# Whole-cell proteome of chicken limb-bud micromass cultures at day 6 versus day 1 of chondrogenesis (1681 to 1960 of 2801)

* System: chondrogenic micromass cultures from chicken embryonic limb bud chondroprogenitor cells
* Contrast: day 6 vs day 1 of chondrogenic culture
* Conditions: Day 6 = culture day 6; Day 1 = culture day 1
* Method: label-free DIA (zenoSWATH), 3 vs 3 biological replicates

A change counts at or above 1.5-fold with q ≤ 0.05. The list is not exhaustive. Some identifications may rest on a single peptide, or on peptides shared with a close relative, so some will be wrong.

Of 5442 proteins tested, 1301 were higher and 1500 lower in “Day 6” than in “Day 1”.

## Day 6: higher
AP2B1 (AP complex subunit beta) [A0A1D5P7Y8]: 1.9x, 3/3 agree; WDR1 (WD repeat-containing protein 1) [F1NRI3]: 1.9x, 3/3 agree; PCASP1 (Uncharacterized protein) [A0A3Q3AYY3]: 1.9x, 2/2 agree; BAIAP2L1 (Uncharacterized protein) [E1C7T9]: 1.9x, 3/3 agree; MLST8 (G protein beta subunit-like) [F1NAZ4]: 1.9x, 3/3 agree; HIBADH (3-hydroxyisobutyrate dehydrogenase) [A0A1D5PH80]: 1.9x, 3/3 agree; RAB30 (Uncharacterized protein) [F1NWF1]: 1.9x, 3/3 agree; LOC772271 (Aldo_ket_red domain-containing protein) [E1C1I6]: 1.9x, 3/3 agree; Ufd1l (Ubiquitin fusion-degradation 1-like protein) [Q98UC3]: 1.9x, 3/3 agree; CAP2 (Adenylyl cyclase-associated protein) [E1BZ03]: 1.9x, 3/3 agree; MAPK3 (Mitogen-activated protein kinase) [A0A3Q3ALB3]: 1.9x, 3/3 agree; SLC25A11 (Uncharacterized protein) [A0A1D5PNK3]: 1.9x, 3/3 agree; SYNGR2 (Synaptogyrin) [Q5ZM48]: 1.9x, 3/3 agree; RAB10 (Ras-related protein Rab-10) [F1NMT5]: 1.9x, 3/3 agree; GNPDA2 (Glucosamine-6-phosphate isomerase) [E1C878]: 1.9x, 3/3 agree; PRPS1L1 (Ribose-phosphate diphosphokinase) [F1NIP5]: 1.9x, 3/3 agree; TNNT3 (Troponin T, fast skeletal muscle isoforms) [A0A1L1RXW8]: 1.9x, 3/3 agree; Rab23 (Ras-related protein Rab-23) [A8VIF4]: 1.9x, 3/3 agree; SLC9A6 (Sodium/hydrogen exchanger) [F1NCB2]: 1.9x, 3/3 agree; HIBCH (3-hydroxyisobutyryl-CoA hydrolase, mitochondrial) [A0A1D5NTK1]: 1.9x, 3/3 agree; TKFC (ATP-dependent dihydroxyacetone kinase) [A0A1D5PG53]: 1.9x, 3/3 agree; IDH1 (Isocitrate dehydrogenase) [A0A1D5P8I7]: 1.9x, 3/3 agree; A0A1D5PTS7 (FERM domain-containing protein): 1.9x, 3/3 agree; LMO1 (Uncharacterized protein) [A0A1D5PCN3]: 1.9x, 3/3 agree; ACADL (Long-chain specific acyl-CoA dehydrogenase, mitochondrial) [A0A1L1RW35]: 1.9x, 3/3 agree; NDUFA11 (Complex I-B14.7) [F1NVW7]: 1.9x, 3/3 agree; SCLY (Aminotran_5 domain-containing protein) [E1C2S1]: 1.9x, 3/3 agree; NUDT5 (Nudix hydrolase domain-containing protein) [E1BW57]: 1.9x, 3/3 agree; FARP2 (Uncharacterized protein) [E1C5B7]: 1.9x, 3/3 agree; AGO1 (Protein argonaute-2) [A0A1D5PXD8]: 1.9x, 3/3 agree.
TMED2 (GOLD domain-containing protein) [Q5ZKB0]: 1.9x, 3/3 agree; NAPRT (Nicotinate phosphoribosyltransferase) [A0A1D5PSP4]: 1.9x, 3/3 agree; ANP32A (LRRcap domain-containing protein) [E1C2A1]: 1.9x, 3/3 agree; PITPNA (Uncharacterized protein) [Q5ZIY2]: 1.9x, 3/3 agree; FLNA (Uncharacterized protein) [A0A3Q2TV38]: 1.9x, 3/3 agree; TST (Sulfurtransferase) [F1NDP5]: 1.9x, 3/3 agree; SUGCT (Uncharacterized protein) [A0A1D5PG19]: 1.9x, 3/3 agree; ROCK1 (Rho-associated protein kinase 2) [A0A1D5NWB8]: 1.9x, 3/3 agree; TXNRD2 (Thioredoxin-disulfide reductase) [A0A3Q2TVJ5]: 1.9x, 3/3 agree; DYL1 (Dynein light chain) [Q5F412]: 1.9x, 3/3 agree; DCPS [A0A1D5PHH8]: 1.9x, 3/3 agree; FBXW9 (WD_REPEATS_REGION domain-containing protein) [A0A3Q2TSA1]: 1.9x, 3/3 agree; ATP9B (Phospholipid-transporting ATPase) [A0A1D5P8E2]: 1.9x, 3/3 agree; RABEPK (Rab9 effector protein with kelch motifs) [A0A1D5PCS7]: 1.9x, 3/3 agree; chPKCI (Protein kinase C inhibitor) [Q9I882]: 1.9x, 3/3 agree; DPY19L3 (Uncharacterized protein) [E1BQM9]: 1.9x, 3/3 agree; CHDH (Choline dehydrogenase) [E1C003]: 1.9x, 3/3 agree; cRac1A (small monomeric GTPase) [Q6LC82]: 1.9x, 3/3 agree; GGH (Folate gamma-glutamyl hydrolase) [A0A1D5P167]: 1.9x, 3/3 agree; MVD (Diphosphomevalonate decarboxylase) [F1NAY8]: 1.9x, 3/3 agree; NARFL (Fe_hyd_SSU domain-containing protein) [A0A1D5PKH4]: 1.9x, 3/3 agree; EGFR (Receptor protein-tyrosine kinase) [A0A1D5PKH0]: 1.9x, 3/3 agree; RBMS3 (Uncharacterized protein) [A0A3Q2U0I8]: 1.9x, 3/3 agree; cRhoB (GTP-binding protein) [O93468]: 1.9x, 3/3 agree; RAB19 (Uncharacterized protein) [F1P278]: 1.9x, 3/3 agree; A0A3Q2U5G8 (Uncharacterized protein): 1.9x, 3/3 agree; LPAR1 (Lysophosphatidic acid receptor 1) [B0FMV4]: 1.8x, 3/3 agree; SCAMP4 (Secretory carrier-associated membrane protein) [E1BQX4]: 1.8x, 3/3 agree; SNX11 (PX domain-containing protein) [H9L0R3]: 1.8x, 3/3 agree; ATOX1 (HMA domain-containing protein) [F1P2A1]: 1.8x, 3/3 agree.
NAA16 (TPR_REGION domain-containing protein) [A0A1D5PD61]: 1.8x, 3/3 agree; RAB10 (Uncharacterized protein) [A0A1D5PE33]: 1.8x, 3/3 agree; NT5C2 (Cytosolic purine 5'-nucleotidase) [F1NCR3]: 1.8x, 3/3 agree; TP53I3 (PKS_ER domain-containing protein) [F1NUE4]: 1.8x, 3/3 agree; RAB3GAP2 (Uncharacterized protein) [E1BVG8]: 1.8x, 3/3 agree; XPNPEP1 (Uncharacterized protein) [F1P0A1]: 1.8x, 3/3 agree; LOC776273 (1-phosphatidylinositol 4,5-bisphosphate phosphodiesterase gamma) [A0A3Q2U9P4]: 1.8x, 3/3 agree; Q9I9P1 (Mothers against decapentaplegic homolog): 1.8x, 3/3 agree; DLG1 (Uncharacterized protein) [A0A1D5PT29]: 1.8x, 3/3 agree; APEH (Acyl-peptide hydrolase) [A0A1D5PTU5]: 1.8x, 3/3 agree; GNPDA1 (Glucosamine-6-phosphate isomerase) [E1C878]: 1.8x, 3/3 agree; ARRDC1 (Arrestin_C domain-containing protein) [Q5ZKV5]: 1.8x, 3/3 agree; ARL8BL (ADP-ribosylation factor-like 8B-like) [A0A1D5NTX3]: 1.8x, 3/3 agree; AARS (Alanine--tRNA ligase) [F1P5J5]: 1.8x, 3/3 agree; ECI1 (Uncharacterized protein) [A0A1D5P3S9]: 1.8x, 3/3 agree; ZNF148 (Uncharacterized protein) [E1BQG2]: 1.8x, 3/3 agree; NPC1 (SSD domain-containing protein) [F1NQT4]: 1.8x, 3/3 agree; RTCA (RNA 3'-terminal phosphate cyclase) [E1C1Y0]: 1.8x, 3/3 agree; NHLRC2 (NHL repeat-containing protein 2) [F1NEF8]: 1.8x, 3/3 agree; GANF (Homeobox domain-containing protein) [Q53IQ7]: 1.8x, 3/3 agree; RCJMB04_11a23 (small monomeric GTPase) [Q5ZKG0]: 1.8x, 3/3 agree; NUTF2 (NTF2 domain-containing protein) [F1NLL4]: 1.8x, 3/3 agree; DECR1 (Uncharacterized protein) [A0A1D5PD86]: 1.8x, 3/3 agree; DNAJB11 (J domain-containing protein) [A0A1L1RR91]: 1.8x, 3/3 agree; MFSD5 (Major facilitator superfamily domain-containing protein 5) [A0A1D5PLZ5]: 1.8x, 3/3 agree; EPB41L1 (FERM domain-containing protein) [A0A1D5P7E3]: 1.8x, 3/3 agree; GPX7 (Glutathione peroxidase) [E1C697]: 1.8x, 3/3 agree; ESD (S-formylglutathione hydrolase) [E1BXC2]: 1.8x, 3/3 agree; PTGR1 (15-oxoprostaglandin 13-reductase) [F1NCM5]: 1.8x, 3/3 agree; ATP6AP1 (Uncharacterized protein) [F1NNV6]: 1.8x, 3/3 agree.
GALE (UDP-glucose 4-epimerase) [F1NWD1]: 1.8x, 3/3 agree; C1GALT1C1 (Uncharacterized protein) [E1BSH4]: 1.8x, 3/3 agree; ANXA1 (Annexin) [F1N9S7]: 1.8x, 3/3 agree; HM13 (Uncharacterized protein) [A0A1D5PK00]: 1.8x, 3/3 agree; PPM1L (PPM-type phosphatase domain-containing protein) [A0A3Q2UIT7]: 1.8x, 3/3 agree; HPRT1 (Hypoxanthine-guanine phosphoribosyltransferase) [F1NBZ6]: 1.8x, 3/3 agree; LOC419429 (Tyrosine-protein phosphatase non-receptor type) [A0A1D5P4D3]: 1.8x, 3/3 agree; COL4A2 (Collagen IV NC1 domain-containing protein) [A0A3Q2TTC1]: 1.8x, 3/3 agree; CAPN1 (Calpain-1 catalytic subunit) [B6V3H7]: 1.8x, 3/3 agree; TXNDC11 (Thioredoxin domain-containing protein) [E1C358]: 1.8x, 3/3 agree; ARL8B (Uncharacterized protein) [F1P0Z7]: 1.8x, 3/3 agree; CNOT6L (Poly(A)-specific ribonuclease) [E1C5L3]: 1.8x, 3/3 agree; C1QTNF1 (Mannosyl-glycoprotein endo-beta-N-acetylglucosaminidase) [F1NLP8]: 1.8x, 3/3 agree; EEF2K (Eukaryotic elongation factor 2 kinase) [E1C172]: 1.8x, 3/3 agree; NR2C2AP (Uncharacterized protein) [R4GFZ9]: 1.8x, 3/3 agree; FLNB (Uncharacterized protein) [A0A1D5NYG3]: 1.8x, 3/3 agree; CASP9 (Uncharacterized protein) [F1NL59]: 1.8x, 3/3 agree; HSP90B1 (Endoplasmin) [A0A1D5PPN9]: 1.8x, 3/3 agree; RAB12 (Uncharacterized protein) [A0A1D5P8F7]: 1.8x, 3/3 agree; INPP5B (Phosphoinositide 5-phosphatase) [A0A1D5PXF3]: 1.8x, 3/3 agree; CTSV (Uncharacterized protein) [F1NYJ1]: 1.8x, 3/3 agree; SYNE3 (KASH domain-containing protein) [A0A3Q2UAT5]: 1.8x, 3/3 agree; GBE1 (1,4-alpha-glucan branching enzyme) [A0A1D5PHJ9]: 1.8x, 3/3 agree; SDHB (Succinate dehydrogenase [ubiquinone] iron-sulfur subunit, mitochondrial) [A0A1D5PIF0]: 1.8x, 3/3 agree; NT5DC3 (Uncharacterized protein) [A0A1D5PNR2]: 1.8x, 3/3 agree; SFMBT1 (SAM domain-containing protein) [A0A1D5PYG1]: 1.8x, 3/3 agree; PAICS (AIR carboxylase) [A0A1D5P4C5]: 1.8x, 3/3 agree; AP2A2 (AP-2 complex subunit alpha) [A0A1D5NV94]: 1.8x, 3/3 agree; ALDH1A2 (Retinal dehydrogenase 2) [Q9DD46]: 1.8x, 3/3 agree; FHL3 (Uncharacterized protein) [A0A1D5P5R5]: 1.8x, 3/3 agree.
ESYT2 (Uncharacterized protein) [A0A1D5P2W2]: 1.8x, 3/3 agree; ERI3 (Exonuclease domain-containing protein) [F1NBT2]: 1.8x, 3/3 agree; F11R (Junctional adhesion molecule 1) [A1E345]: 1.8x, 3/3 agree; KRT5 (Type II alpha-keratin IIC) [A0A146F047]: 1.8x, 3/3 agree; ZDHHC3 (Palmitoyltransferase) [A0A1D5PVV6]: 1.8x, 3/3 agree; PYGB (Alpha-1,4 glucan phosphorylase) [E1BSN7]: 1.8x, 3/3 agree; TPM3 (Uncharacterized protein) [H9L3K0]: 1.8x, 3/3 agree; TRAPPC11 (Trafficking protein particle complex subunit 11) [E1C4H1]: 1.8x, 3/3 agree; F1NFY9 (Uncharacterized protein): 1.8x, 3/3 agree; RFT1 (Protein RFT1 homolog) [A0A3Q2TV81]: 1.8x, 3/3 agree; EHD4 (Uncharacterized protein) [A0A1D5PH79]: 1.8x, 3/3 agree; SEC31A (Protein transport protein Sec31A) [A0A1D5P9Q7]: 1.8x, 3/3 agree; FUT8 (Alpha-(1,6)-fucosyltransferase) [Q659W9]: 1.8x, 3/3 agree; RAB41 (Uncharacterized protein) [R4GJ51]: 1.8x, 3/3 agree; MPC1L (Mitochondrial pyruvate carrier) [Q5ZIR0]: 1.8x, 3/3 agree; TMEM101 (Uncharacterized protein) [A0A1D5PDS8]: 1.8x, 3/3 agree; GPD2 (Glycerol-3-phosphate dehydrogenase) [F1NCA2]: 1.8x, 3/3 agree; PDLIM7 (PDZ and LIM domain protein 7) [R4GKC8]: 1.8x, 3/3 agree; PAIP1 (MIF4G domain-containing protein) [A0A1D5PLN6]: 1.8x, 3/3 agree; AGO3 (Protein argonaute-3) [F1P3Z0]: 1.8x, 3/3 agree.

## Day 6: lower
GRK2 (G protein-coupled receptor kinase) [Q5ZJB8]: 2.1x, 3/3 agree; RBM24 (RNA-binding protein 24) [E1BZ17]: 2.1x, 3/3 agree; POLR1A (DNA-directed RNA polymerase subunit) [A0A1D5NY28]: 2.1x, 3/3 agree; ATXN10 (Ataxin-10) [A0A1D5PLC3]: 2.1x, 2/2 agree; CNOT2 (NOT2_3_5 domain-containing protein) [Q5ZKI3]: 2.1x, 3/3 agree; MAP1S (Uncharacterized protein) [A0A1D5P251]: 2.1x, 3/3 agree; PBRM1 (Protein polybromo-1) [A0A1D5NTL9]: 2.1x, 3/3 agree; TCOF1 (LisH domain-containing protein) [F1NRG3]: 2.1x, 3/3 agree; C9ORF58 (Allograft inflammatory factor 1-like protein) [X2J6L4]: 2.1x, 3/3 agree; RNASEH2B (Ribonuclease H2 subunit B) [A0A1D5PKI1]: 2.1x, 3/3 agree; MPP5 (Protein PALS1) [E1C3F8]: 2.1x, 3/3 agree; ARID2 (Uncharacterized protein) [A0A1D5P2P6]: 2.1x, 3/3 agree; MINA (Bifunctional lysine-specific demethylase and histidyl-hydroxylase) [A0A1D5P203]: 2.1x, 3/3 agree; GEMIN2 (Gem-associated protein 2) [Q5ZJH1]: 2.1x, 3/3 agree; PHF2 (Uncharacterized protein) [A0A1D5PZS1]: 2.1x, 3/3 agree.
TMOD3 (Uncharacterized protein) [Q5ZLY3]: 2.1x, 3/3 agree; RREB1 (Ras-responsive element-binding protein 1) [A0A3Q2UG75]: 2.1x, 3/3 agree; SYNGAP1 (Uncharacterized protein) [A0A1D5NZP8]: 2.1x, 3/3 agree; PPP4R3B (SMK-1 domain-containing protein) [A0A1D5PRX6]: 2.1x, 3/3 agree; SCAMP3 (Secretory carrier-associated membrane protein) [A0A1D5PCG3]: 2.1x, 3/3 agree; RSF1 (PHD-type domain-containing protein) [A0A1D5P927]: 2.1x, 3/3 agree; NOP2 (SAM_MT_RSMB_NOP domain-containing protein) [A0A1D5PWL1]: 2.1x, 3/3 agree; SE21Q1b (Capsid protein p27, alternate cleaved 1) [Q03853]: 2.1x, 2/2 agree; PHF12 (Uncharacterized protein) [A0A1D5PLW9]: 2.1x, 3/3 agree; SEPTIN9 (Septin-type G domain-containing protein) [Q5F3T2]: 2.1x, 3/3 agree; SLC38A2 (Sodium-coupled neutral amino acid transporter 2) [A0A3Q2U4T5]: 2.1x, 2/2 agree; INTS10 (Integrator complex subunit 10) [A0A1I7Q410]: 2.1x, 3/3 agree; IFR1 (Interferon-related developmental regulator 1) [Q90W08]: 2.1x, 2/2 agree; SMARCC1 (Uncharacterized protein) [A0A1D5P9D7]: 2.1x, 3/3 agree; MRPS35 (MRP-S28 domain-containing protein) [A0A1D5P7Q3]: 2.1x, 3/3 agree.
IWS1 (TFIIS N-terminal domain-containing protein) [E1BRQ9]: 2x, 3/3 agree; RPAP2 (RNA polymerase II subunit B1 CTD phosphatase RPAP2 homolog) [A0A3Q2TTA5]: 2x, 2/2 agree; RCJMB04_27m5 (Deacetylase sirtuin-type domain-containing protein) [Q5ZID4]: 2x, 3/3 agree; RCJMB04_24a4 (GOLD domain-containing protein) [F1NA76]: 2x, 3/3 agree; PRMT9 (TPR_REGION domain-containing protein) [A0A3Q2U5C0]: 2x, 3/3 agree; PDE12 (Endo/exonuclease/phosphatase domain-containing protein) [A0A3Q2UIK2]: 2x, 3/3 agree; GOSR1 (Golgi SNAP receptor complex member 1) [F1NW80]: 2x, 3/3 agree; NAA20 (N-acetyltransferase domain-containing protein) [E1C474]: 2x, 3/3 agree; MAD2L1 (HORMA domain-containing protein) [A0A1L1RLV7]: 2x, 3/3 agree; THOC1 (Death domain-containing protein) [A0A1L1RME0]: 2x, 3/3 agree; MTA2 (Uncharacterized protein) [A0A1D5PM61]: 2x, 3/3 agree; CCT5 (CCT-epsilon) [Q5F411]: 2x, 3/3 agree; SAL1 (Uncharacterized protein) [Q9DF77]: 2x, 2/2 agree; MRPL40 (Uncharacterized protein) [A0A3Q2UBI9]: 2x, 3/3 agree; KHDRBS1 (KH domain-containing, RNA-binding, signal transduction-associated protein 1) [A0A1D5PJQ8]: 2x, 3/3 agree.
UTP6 (Uncharacterized protein) [F1NLG7]: 2x, 3/3 agree; LASP1 (LIM and SH3 domain protein 1) [D2Z1L9]: 2x, 3/3 agree; RCJMB04_4j14 (Ribosomal protein S6 kinase) [Q5ZLW5]: 2x, 3/3 agree; ACHE (Acetylcholinesterase) [A0A3Q2UPG3]: 2x, 2/2 agree; STK25 (Protein kinase domain-containing protein) [Q5ZMA7]: 2x, 3/3 agree; PDCD11 (Uncharacterized protein) [A0A1D5PNA1]: 2x, 3/3 agree; GSTZ1 (Maleylacetoacetate isomerase) [A0A1D5PN41]: 2x, 3/3 agree; HDAC8 (Histone deacetylase) [F1NFY6]: 2x, 3/3 agree; RWDD4 (RWD domain-containing protein) [A0A3Q2U5R5]: 2x, 3/3 agree; PGLS (6-phosphogluconolactonase) [Q5ZJY1]: 2x, 3/3 agree; DMRT3 (DM domain-containing protein) [E1C2G0]: 2x, 2/2 agree; EMC8 (MPN domain-containing protein) [F1N8E6]: 2x, 3/3 agree; DNMT1 (DNA (cytosine-5)-methyltransferase) [A0A1D5PU01]: 2x, 3/3 agree; IGF-1R (Tyrosine-protein kinase receptor) [M1S0Z2]: 2x, 3/3 agree; ACBD6 (Acyl-CoA-binding domain-containing protein 6) [E1C483]: 2x, 3/3 agree.
MAP2 (Microtubule-associated protein) [A0A3Q2U4G6]: 2x, 3/3 agree; REEP4 (Receptor expression-enhancing protein) [A0A3Q3A640]: 2x, 3/3 agree; ARL14EP (ARF7EP_C domain-containing protein) [F1NIP8]: 2x, 3/3 agree; A0A3Q2U552 (BRCT domain-containing protein): 2x, 2/2 agree; TRIP12 (E3 ubiquitin-protein ligase TRIP12) [A0A1D5PCA7]: 2x, 3/3 agree; ACSBG2 (Long-chain-fatty-acid--CoA ligase ACSBG2) [A0A1D5NXI2]: 2x, 3/3 agree; KDM6A (Uncharacterized protein) [A0A1D5PNS2]: 2x, 3/3 agree; STX7 (t-SNARE coiled-coil homology domain-containing protein) [Q5ZMP2]: 2x, 3/3 agree; SMUG1 (Uncharacterized protein) [A0A3Q3AR14]: 2x, 3/3 agree; TNC (Tenascin) [A0A1D5NZY0]: 2x, 3/3 agree; BNIP1 (Uncharacterized protein) [F1NC47]: 2x, 3/3 agree; NHP2 (Ribonucloprotein) [A0A1D5P1P9]: 2x, 3/3 agree; TJAP1 (Pilt domain-containing protein) [A0A1D5PWF4]: 2x, 2/2 agree; INSR (Tyrosine-protein kinase receptor) [A0A1D5P6T3]: 2x, 2/2 agree; DDX54 (ATP-dependent RNA helicase) [F1NTK9]: 2x, 3/3 agree.
FIP1L1 (FIP1-like 1 protein) [A0A1D5PZ61]: 2x, 2/2 agree; OXSR1 (Non-specific serine/threonine protein kinase) [A0A3Q2U9U9]: 2x, 3/3 agree; NACA (NAC-A/B domain-containing protein) [A0A1L1RNL6]: 2x, 3/3 agree; TBL3 (WD_REPEATS_REGION domain-containing protein) [F1NM37]: 2x, 3/3 agree; PEX3 (Peroxisomal assembly protein PEX3) [E1BS88]: 2x, 3/3 agree; LARP4 (HTH La-type RNA-binding domain-containing protein) [Q5F449]: 2x, 3/3 agree; DDX18 (RNA helicase) [F1NEQ3]: 2x, 3/3 agree; PPP1R12A (Protein phosphatase 1 regulatory subunit) [A0A1D5NU36]: 2x, 3/3 agree; DDX20 (RNA helicase) [F1P5C0]: 2x, 3/3 agree; BRD3 (Uncharacterized protein) [E1C8U8]: 2x, 3/3 agree; MMS19 (MMS19 nucleotide excision repair protein) [A0A1D5PRI4]: 2x, 3/3 agree; BMS1 (Bms1-type G domain-containing protein) [F1NH69]: 2x, 3/3 agree; MRTO4 (Ribosome assembly factor mrt4) [F1P353]: 2x, 3/3 agree; INPP5F (Uncharacterized protein) [F1NY27]: 2x, 3/3 agree; MINPP1 (2,3-bisphosphoglycerate 3-phosphatase) [A0A1C7CYU2]: 2x, 3/3 agree.
RCL1 (Uncharacterized protein) [E1C1K6]: 2x, 3/3 agree; FASN (3-hydroxyacyl-[acyl-carrier-protein] dehydratase) [A0A1D5P6Q5]: 2x, 3/3 agree; RAD54L2 (Uncharacterized protein) [A0A1D5PDU2]: 2x, 2/2 agree; SYNE2 (Uncharacterized protein) [A0A1D5P2P4]: 2x, 3/3 agree; RBM8A (RNA-binding protein 8A) [A0A1D5PNR0]: 2x, 3/3 agree; FBXO22 (FIST_C domain-containing protein) [Q5ZLD9]: 2x, 3/3 agree; IGF2BP2 (Uncharacterized protein) [A0A1D5PEJ0]: 2x, 3/3 agree; RPRD1A (Regulation of nuclear pre-mRNA domain-containing protein 1A) [F1NQ92]: 2x, 3/3 agree; A0A3Q2U989 (Uncharacterized protein): 2x, 3/3 agree; PPFIA1 (Uncharacterized protein) [A0A1D5P138]: 2x, 3/3 agree; ARMC6 (Uncharacterized protein) [E1C7G0]: 2x, 3/3 agree; SERHL (AB hydrolase-1 domain-containing protein) [F1NJK4]: 2x, 3/3 agree; OXCT1 (Succinyl-CoA:3-ketoacid-coenzyme A transferase) [Q5F3M8]: 1.9x, 3/3 agree; LOC107056305 (DNA-directed RNA polymerase) [A0A3Q2U8H4]: 1.9x, 3/3 agree; SMYD3 (Uncharacterized protein) [A0A1D5PZ08]: 1.9x, 3/3 agree.
TUFM (Elongation factor Tu) [A0A1X9WEL5]: 1.9x, 3/3 agree; SEPT12 (Septin) [A0A3Q2U0H7]: 1.9x, 3/3 agree; HECTD4 (HECT domain-containing protein) [A0A1D5PE05]: 1.9x, 2/2 agree; PHF6 (Uncharacterized protein) [E1C281]: 1.9x, 3/3 agree; SPOUT1 (Uncharacterized protein) [F1NK46]: 1.9x, 3/3 agree; RECK (Reversion-inducing cysteine-rich protein with Kazal motifs) [A0A3Q2TU04]: 1.9x, 3/3 agree; RPRD2 (CID domain-containing protein) [A0A1D5P736]: 1.9x, 3/3 agree; E1C0V8 (Uncharacterized protein): 1.9x, 3/3 agree; IREB2 (Iron-responsive element-binding protein 2) [A0A1D5PQ17]: 1.9x, 3/3 agree; PAK1 (Non-specific serine/threonine protein kinase) [E1BS97]: 1.9x, 3/3 agree; MRPS23 (MRP-S23 domain-containing protein) [E1C2E9]: 1.9x, 3/3 agree; WDR76 (WD repeat-containing protein 76) [A0A1D5PX51]: 1.9x, 3/3 agree; ATAD1 (AAA domain-containing protein) [F1NT80]: 1.9x, 3/3 agree; LOC107050604 (EF-hand domain-containing protein) [A0A3Q2U289]: 1.9x, 3/3 agree; LARP4B (HTH La-type RNA-binding domain-containing protein) [F1P1X0]: 1.9x, 3/3 agree.
A0A1D5NXZ5 (4_1_CTD domain-containing protein): 1.9x, 3/3 agree; PHF5A (Uncharacterized protein) [E1BV20]: 1.9x, 3/3 agree; ALDH4A1 (Multifunctional fusion protein) [A0A1D5PXI1]: 1.9x, 3/3 agree; SMYD2 ([Histone H3]-lysine(4) N-trimethyltransferase) [A0A0A0MQ47]: 1.9x, 3/3 agree; SQLE (Squalene monooxygenase) [A0A1D5NWK3]: 1.9x, 3/3 agree; ARFIP1 (AH domain-containing protein) [A0A1D5P997]: 1.9x, 3/3 agree; NEK1 (Protein kinase domain-containing protein) [A0A1D5P1N0]: 1.9x, 3/3 agree; CLASP1 (Uncharacterized protein) [A0A1D5NYY2]: 1.9x, 3/3 agree; GIGYF2 (GYF domain-containing protein) [A0A1D5PV32]: 1.9x, 3/3 agree; D0VX31 (Mitochondrial ubiquinol-cytochrome-c reductase complex core protein i): 1.9x, 3/3 agree; UTP4 (WD_REPEATS_REGION domain-containing protein) [E1C4A9]: 1.9x, 3/3 agree; POGZ (Uncharacterized protein) [A0A1D5PEI8]: 1.9x, 3/3 agree; SMARCD1 (SWIB domain-containing protein) [A0A1D5PSH3]: 1.9x, 3/3 agree; KDM3B (JmjC domain-containing protein) [F1NJZ2]: 1.9x, 3/3 agree; PURG (Uncharacterized protein) [R4GKR5]: 1.9x, 3/3 agree.
CACNA2D3 (VWFA domain-containing protein) [A0A3Q2TYQ5]: 1.9x, 2/2 agree; LOC107049046 (60S ribosomal protein L17) [A0A1D5PR40]: 1.9x, 3/3 agree; KDM2A (Uncharacterized protein) [A0A1D5NW01]: 1.9x, 3/3 agree; HDDC2 (5'-deoxynucleotidase HDDC2) [A0A1L1RPZ3]: 1.9x, 2/2 agree; PIAS2 (Uncharacterized protein) [Q5ZIN4]: 1.9x, 3/3 agree.